Protein content of human MDA-MB-231 breast cancer cells carrying a scrambled control shRNA [1-490 of 5888]

MDA-MB-231 is a triple-negative human breast cancer cell line with a mesenchymal-like character. These cells were transduced with a lentiviral vector carrying a non-targeting (scrambled) shRNA, the control for a CASP3 knockdown study. Transduced cells were isolated by cell sorting and lysed about three days after vector exposure for whole-cell proteome profiling.

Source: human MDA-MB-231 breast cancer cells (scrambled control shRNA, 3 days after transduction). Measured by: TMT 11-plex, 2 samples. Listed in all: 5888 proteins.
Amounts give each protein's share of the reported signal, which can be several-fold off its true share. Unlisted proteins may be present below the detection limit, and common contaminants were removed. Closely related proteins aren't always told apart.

Plectin (PLEC): 0.96%; Vimentin (VIM): 0.95%; Neuroblast differentiation-associated protein AHNAK (AHNAK): 0.85%; Myosin-9 (MYH9): 0.8%; Actin, cytoplasmic 1 (ACTB): 0.57%; Alpha-enolase (ENO1): 0.52%; Filamin-B (FLNB): 0.52%; Elongation factor 1-alpha 1 (EEF1A1): 0.5%; Filamin-A (FLNA): 0.49%; Moesin (MSN): 0.48%; Talin-1 (TLN1): 0.46%; Histone H3.1 (H3C1): 0.45%; Prelamin-A/C (LMNA): 0.4%; Spectrin alpha chain, non-erythrocytic 1 (SPTAN1): 0.39%; Pyruvate kinase PKM (PKM): 0.38%; Heat shock protein HSP 90-beta (HSP90AB1): 0.36%; Nucleolin (NCL): 0.35%; Histone H2B type 1-D (H2BC5): 0.34%; Heat shock cognate 71 kDa protein (HSPA8): 0.34%; Glyceraldehyde-3-phosphate dehydrogenase (GAPDH): 0.33%; Tubulin beta chain (TUBB): 0.33%; Alpha-actinin-4 (ACTN4): 0.31%.
Annexin A2 (ANXA2): 0.31%; Spectrin beta chain, non-erythrocytic 1 (SPTBN1): 0.29%; Phosphoglycerate kinase 1 (PGK1): 0.28%; Histone H4 (H4C1): 0.26%; Ribosome-binding protein 1 (RRBP1): 0.26%; Peptidyl-prolyl cis-trans isomerase A (PPIA): 0.26%; Keratin, type I cytoskeletal 19 (KRT19): 0.25%; Endoplasmic reticulum chaperone BiP (HSPA5): 0.25%; Vinculin (VCL): 0.25%; Endoplasmin (HSP90B1): 0.24%; Cytoplasmic dynein 1 heavy chain 1 (DYNC1H1): 0.24%; Nucleophosmin (NPM1): 0.23%; Elongation factor 2 (EEF2): 0.23%; Stress-70 protein, mitochondrial (HSPA9): 0.23%; Tubulin alpha-1A chain (TUBA1A): 0.23%; Keratin, type II cytoskeletal 8 (KRT8): 0.22%; Proliferation marker protein Ki-67 (MKI67): 0.22%; Filamin-C (FLNC): 0.22%; Histone H1.4 (H1-4): 0.22%; Heterogeneous nuclear ribonucleoprotein U (HNRNPU): 0.22%; Transitional endoplasmic reticulum ATPase (VCP): 0.21%; 60 kDa heat shock protein, mitochondrial (HSPD1): 0.21%.
Heat shock protein HSP 90-alpha (HSP90AA1): 0.2%; Heterogeneous nuclear ribonucleoproteins A2/B1 (HNRNPA2B1): 0.2%; Nucleoprotein TPR (TPR): 0.2%; Protein disulfide-isomerase (P4HB): 0.19%; Heterogeneous nuclear ribonucleoprotein M (HNRNPM): 0.19%; Cofilin-1 (CFL1): 0.19%; Stress-induced-phosphoprotein 1 (STIP1): 0.18%; Protein disulfide-isomerase A3 (PDIA3): 0.18%; Myoferlin (MYOF): 0.18%; Heat shock 70 kDa protein 4 (HSPA4): 0.18%; Heterogeneous nuclear ribonucleoprotein A1 (HNRNPA1): 0.18%; Nuclear mitotic apparatus protein 1 (NUMA1): 0.18%; Far upstream element-binding protein 2 (KHSRP): 0.18%; Annexin A1 (ANXA1): 0.18%; Kinectin (KTN1): 0.18%; Annexin A5 (ANXA5): 0.18%; Fructose-bisphosphate aldolase A (ALDOA): 0.17%; Desmoplakin (DSP): 0.17%; Bifunctional glutamate/proline--tRNA ligase (EPRS1): 0.17%; Annexin A6 (ANXA6): 0.16%; Heat shock 70 kDa protein 1B (HSPA1B): 0.16%; Stathmin (STMN1): 0.16%.
Clathrin heavy chain 1 (CLTC): 0.16%; Ras GTPase-activating-like protein IQGAP1 (IQGAP1): 0.16%; 14-3-3 protein zeta/delta (YWHAZ): 0.15%; Heterogeneous nuclear ribonucleoproteins C1/C2 (HNRNPC): 0.15%; Microtubule-associated protein 4 (MAP4): 0.15%; ATP synthase F(1) complex subunit alpha, mitochondrial (ATP5F1A): 0.15%; Large ribosomal subunit protein uL3 (RPL3): 0.15%; Splicing factor, proline- and glutamine-rich (SFPQ): 0.14%; Small ribosomal subunit protein eS1 (RPS3A): 0.14%; T-complex protein 1 subunit epsilon (CCT5): 0.14%; Keratin, type I cytoskeletal 18 (KRT18): 0.14%; Non-POU domain-containing octamer-binding protein (NONO): 0.14%; C-1-tetrahydrofolate synthase, cytoplasmic (MTHFD1): 0.14%; Cytoskeleton-associated protein 4 (CKAP4): 0.14%; T-complex protein 1 subunit theta (CCT8): 0.14%; Eukaryotic translation initiation factor 3 subunit A (EIF3A): 0.14%; L-lactate dehydrogenase A chain (LDHA): 0.14%; T-complex protein 1 subunit beta (CCT2): 0.13%; T-complex protein 1 subunit delta (CCT4): 0.13%; Leucine-rich PPR motif-containing protein, mitochondrial (LRPPRC): 0.13%; Microtubule-actin cross-linking factor 1, isoforms 1/2/3/4/5 (MACF1): 0.13%; Polyadenylate-binding protein 1 (PABPC1): 0.13%.
Kinesin-1 heavy chain (KIF5B): 0.13%; Keratin, type II cytoskeletal 7 (KRT7): 0.13%; Ezrin (EZR): 0.13%; Calreticulin (CALR): 0.13%; Tropomyosin alpha-1 chain (TPM1): 0.13%; Large ribosomal subunit protein uL18 (RPL5): 0.13%; T-complex protein 1 subunit gamma (CCT3): 0.13%; Large ribosomal subunit protein uL4 (RPL4): 0.12%; Fatty acid synthase (FASN): 0.12%; Chloride intracellular channel protein 1 (CLIC1): 0.12%; Hypoxia up-regulated protein 1 (HYOU1): 0.12%; Peroxiredoxin-1 (PRDX1): 0.12%; Heterogeneous nuclear ribonucleoprotein K (HNRNPK): 0.12%; X-ray repair cross-complementing protein 6 (XRCC6): 0.12%; MICOS complex subunit MIC60 (IMMT): 0.12%; Heterogeneous nuclear ribonucleoprotein D0 (HNRNPD): 0.12%; DNA topoisomerase 2-alpha (TOP2A): 0.12%; Triosephosphate isomerase (TPI1): 0.12%; E3 SUMO-protein ligase RanBP2 (RANBP2): 0.12%; Coronin-1C (CORO1C): 0.11%; Alanine--tRNA ligase, cytoplasmic (AARS1): 0.11%; Nicotinamide phosphoribosyltransferase (NAMPT): 0.11%.
Non-selective voltage-gated ion channel VDAC1 (VDAC1): 0.11%; Glycine--tRNA ligase (GARS1): 0.11%; ATP-citrate synthase (ACLY): 0.11%; Poly [ADP-ribose] polymerase 1 (PARP1): 0.11%; Transketolase (TKT): 0.11%; Profilin-1 (PFN1): 0.11%; Lamin-B1 (LMNB1): 0.11%; Eukaryotic translation initiation factor 4 gamma 1 (EIF4G1): 0.11%; Glycogen phosphorylase, brain form (PYGB): 0.11%; Microtubule-associated protein 1B (MAP1B): 0.11%; Malate dehydrogenase, mitochondrial (MDH2): 0.11%; Proliferation-associated protein 2G4 (PA2G4): 0.11%; Protein disulfide-isomerase A4 (PDIA4): 0.1%; Interleukin enhancer-binding factor 3 (ILF3): 0.1%; RNA-binding motif protein, X chromosome (RBMX): 0.1%; Elongation factor 1-delta (EEF1D): 0.1%; Phosphoglycerate mutase 1 (PGAM1): 0.1%; X-ray repair cross-complementing protein 5 (XRCC5): 0.1%; Lamin-B2 (LMNB2): 0.1%; WD repeat-containing protein 1 (WDR1): 0.1%; Dystonin (DST): 0.1%; 26S proteasome regulatory subunit 7 (PSMC2): 0.1%.
Alpha-actinin-1 (ACTN1): 0.1%; Vigilin (HDLBP): 0.1%; LIM domain only protein 7 (LMO7): 0.1%; Ubiquitin-ribosomal protein eS31 fusion protein (RPS27A): 0.1%; Staphylococcal nuclease domain-containing protein 1 (SND1): 0.1%; Protein S100-A6 (S100A6): 0.1%; Adenylyl cyclase-associated protein 1 (CAP1): 0.1%; Tropomyosin alpha-4 chain (TPM4): 0.1%; Early endosome antigen 1 (EEA1): 0.1%; Structural maintenance of chromosomes protein 3 (SMC3): 0.098%; Matrin-3 (MATR3): 0.097%; Elongation factor 1-gamma (EEF1G): 0.097%; Trifunctional purine biosynthetic protein adenosine-3 (GART): 0.097%; Leucine--tRNA ligase, cytoplasmic (LARS1): 0.096%; Trifunctional enzyme subunit alpha, mitochondrial (HADHA): 0.096%; Eukaryotic initiation factor 4A-I (EIF4A1): 0.096%; 10 kDa heat shock protein, mitochondrial (HSPE1): 0.095%; Plastin-3 (PLS3): 0.095%; Structural maintenance of chromosomes protein 2 (SMC2): 0.095%; Transaldolase (TALDO1): 0.095%; Large ribosomal subunit protein eL13 (RPL13): 0.095%; 14-3-3 protein epsilon (YWHAE): 0.095%.
Large ribosomal subunit protein uL2 (RPL8): 0.094%; Nucleoside diphosphate kinase B (NME2): 0.094%; ATP synthase F(1) complex subunit beta, mitochondrial (ATP5F1B): 0.093%; Threonine--tRNA ligase 1, cytoplasmic (TARS1): 0.093%; LIM domain and actin-binding protein 1 (LIMA1): 0.093%; Small ribosomal subunit protein eS4, X isoform (RPS4X): 0.092%; Annexin A3 (ANXA3): 0.091%; Probable ATP-dependent RNA helicase DDX5 (DDX5): 0.091%; T-complex protein 1 subunit zeta (CCT6A): 0.091%; DNA-dependent protein kinase catalytic subunit (PRKDC): 0.091%; Structural maintenance of chromosomes protein 1A (SMC1A): 0.09%; Transgelin-2 (TAGLN2): 0.09%; Nuclear autoantigenic sperm protein (NASP): 0.09%; Ubiquitin-like modifier-activating enzyme 1 (UBA1): 0.09%; T-complex protein 1 subunit alpha (TCP1): 0.09%; Large ribosomal subunit protein uL22 (RPL17): 0.089%; Lupus La protein (SSB): 0.089%; Small ribosomal subunit protein eS6 (RPS6): 0.089%; Heterogeneous nuclear ribonucleoprotein R (HNRNPR): 0.088%; Hsp90 co-chaperone Cdc37 (CDC37): 0.088%; Tyrosine--tRNA ligase, cytoplasmic (YARS1): 0.088%; Small ribosomal subunit protein eS7 (RPS7): 0.086%.
Rab GDP dissociation inhibitor beta (GDI2): 0.085%; Small ribosomal subunit protein uS9 (RPS16): 0.084%; Heterogeneous nuclear ribonucleoprotein L (HNRNPL): 0.084%; T-complex protein 1 subunit eta (CCT7): 0.084%; Histone H2AX (H2AX): 0.084%; Myosin-10 (MYH10): 0.084%; Integrin beta-1 (ITGB1): 0.084%; Dynactin subunit 1 (DCTN1): 0.083%; Small ribosomal subunit protein uS3 (RPS3): 0.083%; LIM and SH3 domain protein 1 (LASP1): 0.083%; Neutral alpha-glucosidase AB (GANAB): 0.083%; Programmed cell death 6-interacting protein (PDCD6IP): 0.083%; Elongation factor 1-beta (EEF1B2): 0.083%; SERPINE1 mRNA-binding protein 1 (SERBP1): 0.083%; 26S proteasome regulatory subunit 6A (PSMC3): 0.082%; Protein-glutamine gamma-glutamyltransferase 2 (TGM2): 0.082%; Large ribosomal subunit protein eL24 (RPL24): 0.081%; ATP-dependent 6-phosphofructokinase, platelet type (PFKP): 0.081%; 26S proteasome regulatory subunit 8 (PSMC5): 0.081%; Golgin subfamily B member 1 (GOLGB1): 0.081%; Periplakin (PPL): 0.081%; Protein PRRC2C (PRRC2C): 0.081%.
Small ribosomal subunit protein RACK1 (RACK1): 0.08%; Coatomer subunit delta (ARCN1): 0.08%; High mobility group protein B1 (HMGB1): 0.08%; ATP-dependent RNA helicase A (DHX9): 0.08%; Calpastatin (CAST): 0.079%; Transcription intermediary factor 1-beta (TRIM28): 0.079%; Glyoxalase domain-containing protein 4 (GLOD4): 0.079%; Protein disulfide-isomerase A6 (PDIA6): 0.078%; Polypyrimidine tract-binding protein 1 (PTBP1): 0.078%; L-lactate dehydrogenase B chain (LDHB): 0.078%; Heat shock protein 105 kDa (HSPH1): 0.078%; RuvB-like 2 (RUVBL2): 0.078%; ATP-dependent RNA helicase DDX3X (DDX3X): 0.077%; Tumor protein D54 (TPD52L2): 0.077%; Thioredoxin (TXN): 0.077%; DNA topoisomerase 1 (TOP1): 0.076%; Nuclear migration protein nudC (NUDC): 0.076%; Structural maintenance of chromosomes protein 4 (SMC4): 0.076%; Large ribosomal subunit protein eL14 (RPL14): 0.076%; Prohibitin 1 (PHB1): 0.076%; Perilipin-3 (PLIN3): 0.075%; Unconventional myosin-VI (MYO6): 0.075%.
Peptidyl-prolyl cis-trans isomerase FKBP4 (FKBP4): 0.075%; Glucosidase 2 subunit beta (PRKCSH): 0.074%; Poly(rC)-binding protein 1 (PCBP1): 0.074%; Protein DEK (DEK): 0.073%; Non-selective voltage-gated ion channel VDAC2 (VDAC2): 0.073%; Large ribosomal subunit protein uL16 (RPL10): 0.073%; Nucleolar RNA helicase 2 (DDX21): 0.073%; Heterogeneous nuclear ribonucleoprotein A3 (HNRNPA3): 0.072%; Heterogeneous nuclear ribonucleoprotein U-like protein 2 (HNRNPUL2): 0.072%; Barrier-to-autointegration factor (BANF1): 0.072%; Large ribosomal subunit protein eL34 (RPL34): 0.072%; Inosine-5'-monophosphate dehydrogenase 2 (IMPDH2): 0.072%; Septin-9 (SEPTIN9): 0.072%; Bifunctional purine biosynthesis protein ATIC (ATIC): 0.072%; Malate dehydrogenase, cytoplasmic (MDH1): 0.071%; Superoxide dismutase [Cu-Zn] (SOD1): 0.071%; Major vault protein (MVP): 0.071%; Microtubule-associated protein RP/EB family member 1 (MAPRE1): 0.071%; Small ribosomal subunit protein eS19 (RPS19): 0.071%; 26S proteasome regulatory subunit 4 (PSMC1): 0.071%; Small ribosomal subunit protein uS5 (RPS2): 0.071%; 14-3-3 protein gamma (YWHAG): 0.07%.
Heterogeneous nuclear ribonucleoprotein U-like protein 1 (HNRNPUL1): 0.069%; 182 kDa tankyrase-1-binding protein (TNKS1BP1): 0.069%; Importin subunit beta-1 (KPNB1): 0.069%; Fumarate hydratase, mitochondrial (FH): 0.069%; ADP/ATP translocase 2 (SLC25A5): 0.069%; Mitochondrial import receptor subunit TOM70 (TOMM70): 0.068%; ATP-dependent RNA helicase DDX1 (DDX1): 0.068%; Adenosylhomocysteinase (AHCY): 0.068%; Large ribosomal subunit protein eL8 (RPL7A): 0.068%; ATP-binding cassette sub-family F member 1 (ABCF1): 0.068%; Golgin subfamily A member 4 (GOLGA4): 0.067%; Cold shock domain-containing protein E1 (CSDE1): 0.067%; Heterogeneous nuclear ribonucleoprotein H (HNRNPH1): 0.066%; Heterogeneous nuclear ribonucleoprotein Q (SYNCRIP): 0.066%; Bifunctional phosphoribosylaminoimidazole carboxylase/phosphoribosylaminoimidazole succinocarboxamide synthetase (PAICS): 0.066%; Aspartate--tRNA ligase, cytoplasmic (DARS1): 0.066%; Elongation factor Tu, mitochondrial (TUFM): 0.066%; EH domain-containing protein 1 (EHD1): 0.066%; Multifunctional protein CAD (CAD): 0.066%; Radixin (RDX): 0.066%; Small ribosomal subunit protein uS15 (RPS13): 0.066%; Replication protein A 70 kDa DNA-binding subunit (RPA1): 0.066%.
Proteasome subunit alpha type-7 (PSMA7): 0.066%; Heterogeneous nuclear ribonucleoprotein A/B (HNRNPAB): 0.065%; Protein diaphanous homolog 1 (DIAPH1): 0.065%; Serine/threonine-protein phosphatase 2A 65 kDa regulatory subunit A alpha isoform (PPP2R1A): 0.065%; Treacle protein (TCOF1): 0.065%; ATP-dependent RNA helicase DDX39A (DDX39A): 0.064%; Large ribosomal subunit protein uL30 (RPL7): 0.064%; Dynamin-2 (DNM2): 0.063%; Proteasome subunit alpha type-5 (PSMA5): 0.063%; Small ribosomal subunit protein uS4 (RPS9): 0.063%; Rho GDP-dissociation inhibitor 1 (ARHGDIA): 0.063%; FACT complex subunit SPT16 (SUPT16H): 0.063%; Large ribosomal subunit protein eL6 (RPL6): 0.062%; Serine hydroxymethyltransferase, mitochondrial (SHMT2): 0.062%; Mitochondrial import receptor subunit TOM34 (TOMM34): 0.062%; Histone H1.2 (H1-2): 0.062%; Glutamate dehydrogenase 1, mitochondrial (GLUD1): 0.062%; Large ribosomal subunit protein eL15 (RPL15): 0.062%; Calcyclin-binding protein (CACYBP): 0.062%; STE20-like serine/threonine-protein kinase (SLK): 0.062%; Small ribosomal subunit protein eS8 (RPS8): 0.062%; Serine/threonine-protein kinase 10 (STK10): 0.061%.
MICOS complex subunit MIC19 (CHCHD3): 0.061%; Prohibitin-2 (PHB2): 0.061%; DNA repair protein RAD50 (RAD50): 0.061%; DNA (cytosine-5)-methyltransferase 1 (DNMT1): 0.061%; Dihydrolipoyl dehydrogenase, mitochondrial (DLD): 0.061%; Large ribosomal subunit protein eL33 (RPL35A): 0.061%; Small ribosomal subunit protein eS17 (RPS17): 0.061%; Large ribosomal subunit protein eL20 (RPL18A): 0.061%; Dihydropyrimidinase-related protein 2 (DPYSL2): 0.061%; Rho-associated protein kinase 2 (ROCK2): 0.06%; Parkinson disease protein 7 (PARK7): 0.06%; Apoptosis-inducing factor 1, mitochondrial (AIFM1): 0.06%; Acetyl-CoA acetyltransferase, mitochondrial (ACAT1): 0.06%; Calnexin (CANX): 0.06%; Anillin (ANLN): 0.06%; Stalled ribosome sensor GCN1 (GCN1): 0.06%; Transcription factor A, mitochondrial (TFAM): 0.059%; Glutathione S-transferase omega-1 (GSTO1): 0.059%; Hexokinase-1 (HK1): 0.059%; Lamina-associated polypeptide 2, isoform alpha (TMPO): 0.059%; 6-phosphogluconate dehydrogenase, decarboxylating (PGD): 0.059%; Aconitate hydratase, mitochondrial (ACO2): 0.059%.
Core histone macro-H2A.1 (MACROH2A1): 0.059%; Centromere protein F (CENPF): 0.059%; Large ribosomal subunit protein uL10 (RPLP0): 0.059%; Utrophin (UTRN): 0.058%; Ankycorbin (RAI14): 0.058%; Nucleosome assembly protein 1-like 1 (NAP1L1): 0.058%; 26S proteasome non-ATPase regulatory subunit 11 (PSMD11): 0.058%; Platelet-activating factor acetylhydrolase IB subunit beta (PAFAH1B1): 0.058%; Large ribosomal subunit protein uL14 (RPL23): 0.058%; Obg-like ATPase 1 (OLA1): 0.058%; Kinesin light chain 1 (KLC1): 0.058%; Cytoskeleton-associated protein 5 (CKAP5): 0.058%; N-acetylneuraminate-9-phosphate synthase (NANS): 0.058%; Double-stranded RNA-specific adenosine deaminase (ADAR): 0.058%; CCN family member 1 (CCN1): 0.058%; Protein flightless-1 homolog (FLII): 0.058%; Chromobox protein homolog 3 (CBX3): 0.058%; Protein SET (SET): 0.058%; Sodium/potassium-transporting ATPase subunit alpha-1 (ATP1A1): 0.058%; Puromycin-sensitive aminopeptidase (NPEPPS): 0.057%; Myosin light polypeptide 6 (MYL6): 0.057%; Coatomer subunit alpha (COPA): 0.057%.
Serpin H1 (SERPINH1): 0.057%; Long-chain-fatty-acid--CoA ligase 4 (ACSL4): 0.057%; Protein AHNAK2 (AHNAK2): 0.057%; ATP-dependent RNA helicase DHX15 (DHX15): 0.057%; Galectin-1 (LGALS1): 0.057%; Proliferating cell nuclear antigen (PCNA): 0.056%; RNA-splicing ligase RtcB homolog (RTCB): 0.056%; Valine--tRNA ligase (VARS1): 0.056%; Nuclear pore complex protein Nup153 (NUP153): 0.056%; Epiplakin (EPPK1): 0.056%; Ribonuclease inhibitor (RNH1): 0.056%; Large ribosomal subunit protein eL29 (RPL29): 0.056%; Proteasome activator complex subunit 2 (PSME2): 0.056%; Glucose-6-phosphate isomerase (GPI): 0.056%; EF-hand domain-containing protein D2 (EFHD2): 0.056%; Histone H1.0 (H1-0): 0.056%; Dolichyl-diphosphooligosaccharide--protein glycosyltransferase subunit 1 (RPN1): 0.056%; Serine--tRNA ligase, cytoplasmic (SARS1): 0.056%; UDP-N-acetylhexosamine pyrophosphorylase (UAP1): 0.055%; Catenin alpha-1 (CTNNA1): 0.055%; CAP-Gly domain-containing linker protein 1 (CLIP1): 0.055%; Leucine-rich repeat-containing protein 59 (LRRC59): 0.055%.
Coactosin-like protein (COTL1): 0.055%; Ataxin-2-like protein (ATXN2L): 0.055%; Small ribosomal subunit protein uS7 (RPS5): 0.055%; Poly(U)-binding-splicing factor PUF60 (PUF60): 0.055%; Apoptotic chromatin condensation inducer in the nucleus (ACIN1): 0.055%; Thioredoxin reductase 1, cytoplasmic (TXNRD1): 0.054%; Cytoplasmic aconitate hydratase (ACO1): 0.054%; Mitochondrial adenyl nucleotide antiporter SLC25A24 (SLC25A24): 0.054%; Probable ATP-dependent RNA helicase DDX46 (DDX46): 0.054%; Serine/threonine-protein kinase PAK 2 (PAK2): 0.054%; Endoplasmic reticulum resident protein 29 (ERP29): 0.054%; UTP--glucose-1-phosphate uridylyltransferase (UGP2): 0.054%; Proteasome subunit alpha type-1 (PSMA1): 0.054%; Caveolae-associated protein 1 (CAVIN1): 0.054%; Succinate--CoA ligase [GDP-forming] subunit beta, mitochondrial (SUCLG2): 0.053%; Calumenin (CALU): 0.053%; Histidine--tRNA ligase, cytoplasmic (HARS1): 0.053%; Cytosol aminopeptidase (LAP3): 0.053%; Small ribosomal subunit protein uS17 (RPS11): 0.053%; Large ribosomal subunit protein eL21 (RPL21): 0.053%; Scaffold attachment factor B1 (SAFB): 0.053%; Large ribosomal subunit protein P2 (RPLP2): 0.052%.
Cysteine and glycine-rich protein 1 (CSRP1): 0.052%; Peroxisomal multifunctional enzyme type 2 (HSD17B4): 0.052%; Proteasome subunit alpha type-6 (PSMA6): 0.052%; Peptidyl-prolyl cis-trans isomerase B (PPIB): 0.052%; Small ribosomal subunit protein uS10 (RPS20): 0.052%; ATP-binding cassette sub-family E member 1 (ABCE1): 0.052%; Integrin alpha-6 (ITGA6): 0.052%; Septin-7 (SEPTIN7): 0.052%; B-cell receptor-associated protein 31 (BCAP31): 0.052%; Copine-1 (CPNE1): 0.051%; Arginine--tRNA ligase, cytoplasmic (RARS1): 0.051%; Tight junction protein 2 (TJP2): 0.051%; 14-3-3 protein theta (YWHAQ): 0.051%; General vesicular transport factor p115 (USO1): 0.051%; Zinc finger protein 185 (ZNF185): 0.051%; NEDD8-conjugating enzyme Ubc12 (UBE2M): 0.051%; Heterogeneous nuclear ribonucleoprotein D-like (HNRNPDL): 0.051%; Glycogen phosphorylase, liver form (PYGL): 0.051%; Gelsolin (GSN): 0.051%; Splicing factor 3B subunit 2 (SF3B2): 0.051%; Isocitrate dehydrogenase [NADP] cytoplasmic (IDH1): 0.051%; Large ribosomal subunit protein eL28 (RPL28): 0.051%.
Cytosolic acyl coenzyme A thioester hydrolase (ACOT7): 0.051%; SWI/SNF-related matrix-associated actin-dependent regulator of chromatin subfamily A member 5 (SMARCA5): 0.051%; Sorting nexin-6 (SNX6): 0.05%; Ribosomal L1 domain-containing protein 1 (RSL1D1): 0.05%; Targeting protein for Xklp2 (TPX2): 0.05%; Enoyl-CoA delta isomerase 2 (ECI2): 0.05%; S-adenosylmethionine synthase isoform type-2 (MAT2A): 0.05%; Kinesin-like protein KIF2C (KIF2C): 0.05%; Tubulin beta-4B chain (TUBB4B): 0.05%; Inorganic pyrophosphatase (PPA1): 0.05%; Gamma-interferon-inducible protein 16 (IFI16): 0.05%; Calponin-3 (CNN3): 0.049%; Uveal autoantigen with coiled-coil domains and ankyrin repeats (UACA): 0.049%; DNA replication licensing factor MCM4 (MCM4): 0.049%; FACT complex subunit SSRP1 (SSRP1): 0.049%; 26S proteasome regulatory subunit 10B (PSMC6): 0.049%; Peptidyl-prolyl cis-trans isomerase FKBP3 (FKBP3): 0.049%; Small ribosomal subunit protein uS12 (RPS23): 0.049%; Caldesmon (CALD1): 0.049%; Translationally-controlled tumor protein (TPT1): 0.049%; Large ribosomal subunit protein uL24 (RPL26): 0.049%; Metastasis-associated protein MTA2 (MTA2): 0.049%.
Serpin B6 (SERPINB6): 0.049%; Heat shock 70 kDa protein 4L (HSPA4L): 0.049%; Coatomer subunit beta' (COPB2): 0.049%; Ras GTPase-activating protein-binding protein 1 (G3BP1): 0.049%; Eukaryotic translation initiation factor 3 subunit D (EIF3D): 0.049%; Laminin subunit beta-3 (LAMB3): 0.048%; RuvB-like 1 (RUVBL1): 0.048%; Cytosolic non-specific dipeptidase (CNDP2): 0.048%; ATPase family AAA domain-containing protein 3A (ATAD3A): 0.048%; Cathepsin D (CTSD): 0.048%; Protein phosphatase 1 regulatory subunit 12A (PPP1R12A): 0.048%; Glutathione synthetase (GSS): 0.048%; Small ribosomal subunit protein eS12 (RPS12): 0.048%; RNA cytosine C(5)-methyltransferase NSUN2 (NSUN2): 0.048%; Actin-related protein 3 (ACTR3): 0.048%; RNA-binding protein FUS (FUS): 0.048%; 14-3-3 protein sigma (SFN): 0.048%; Thymosin beta-4 (TMSB4X): 0.048%; Thyroid receptor-interacting protein 11 (TRIP11): 0.048%; Activator of 90 kDa heat shock protein ATPase homolog 1 (AHSA1): 0.048%; Regulator of nonsense transcripts 1 (UPF1): 0.048%; Myosin-14 (MYH14): 0.048%.
Phosphatidylethanolamine-binding protein 1 (PEBP1): 0.048%; Unconventional myosin-Ic (MYO1C): 0.048%; Cell division cycle 5-like protein (CDC5L): 0.048%; Integrin alpha-3 (ITGA3): 0.048%; High mobility group protein HMG-I/HMG-Y (HMGA1): 0.048%; Heterogeneous nuclear ribonucleoprotein A0 (HNRNPA0): 0.047%; Heterogeneous nuclear ribonucleoprotein F (HNRNPF): 0.047%; Myosin phosphatase Rho-interacting protein (MPRIP): 0.047%; Thioredoxin domain-containing protein 5 (TXNDC5): 0.047%; ATP synthase F(1) complex subunit gamma, mitochondrial (ATP5F1C): 0.047%; Transcription elongation factor A protein 1 (TCEA1): 0.047%; Vesicle-fusing ATPase (NSF): 0.047%; 14-3-3 protein beta/alpha (YWHAB): 0.047%; 26S proteasome non-ATPase regulatory subunit 2 (PSMD2): 0.047%; Ubiquitin-like modifier-activating enzyme 6 (UBA6): 0.047%; Leukotriene A-4 hydrolase (LTA4H): 0.047%; N-alpha-acetyltransferase 15, NatA auxiliary subunit (NAA15): 0.047%; E3 ubiquitin/ISG15 ligase TRIM25 (TRIM25): 0.047%; Small ribosomal subunit protein uS13 (RPS18): 0.047%; DnaJ homolog subfamily C member 7 (DNAJC7): 0.047%; Actin, alpha cardiac muscle 1 (ACTC1): 0.047%; Eukaryotic translation initiation factor 3 subunit H (EIF3H): 0.047%.
Dynactin subunit 2 (DCTN2): 0.046%; PALM2-AKAP2 fusion protein (PALM2AKAP2): 0.046%; F-actin-capping protein subunit beta (CAPZB): 0.046%; 26S proteasome regulatory subunit 6B (PSMC4): 0.046%; RNA-binding protein Raly (RALY): 0.046%; Eukaryotic translation initiation factor 2 subunit 2 (EIF2S2): 0.046%; Sterol carrier protein 2 (SCP2): 0.046%; Adenylate kinase 2, mitochondrial (AK2): 0.046%; Lon protease homolog, mitochondrial (LONP1): 0.046%; Protein S100-A11 (S100A11): 0.046%; Sarcoplasmic/endoplasmic reticulum calcium ATPase 2 (ATP2A2): 0.046%; Glycerol-3-phosphate dehydrogenase, mitochondrial (GPD2): 0.046%; NADH-ubiquinone oxidoreductase 75 kDa subunit, mitochondrial (NDUFS1): 0.046%; Structural maintenance of chromosomes flexible hinge domain-containing protein 1 (SMCHD1): 0.046%; Fascin (FSCN1): 0.046%; Chromosome-associated kinesin KIF4A (KIF4A): 0.046%; Sorting nexin-2 (SNX2): 0.046%; Inhibitor of nuclear factor kappa-B kinase-interacting protein (IKBIP): 0.045%; Ubiquitin carboxyl-terminal hydrolase 14 (USP14): 0.045%; Isoleucine--tRNA ligase, mitochondrial (IARS2): 0.045%; Acidic leucine-rich nuclear phosphoprotein 32 family member A (ANP32A): 0.045%; Peroxiredoxin-6 (PRDX6): 0.045%.
Large ribosomal subunit protein uL1 (RPL10A): 0.045%; Hsc70-interacting protein (ST13): 0.045%; 26S proteasome non-ATPase regulatory subunit 12 (PSMD12): 0.045%; Integrin alpha-2 (ITGA2): 0.045%; Brain acid soluble protein 1 (BASP1): 0.045%; Macrophage migration inhibitory factor (MIF): 0.045%.

Large cytoskeletal and cytolinker proteins such as plectin, vimentin, AHNAK, myosin-9 and the filamins lead the list, alongside glycolytic enzymes and translation factors. The prominence of vimentin fits the mesenchymal nature of this line, and the high Ki-67 signal fits actively dividing cells.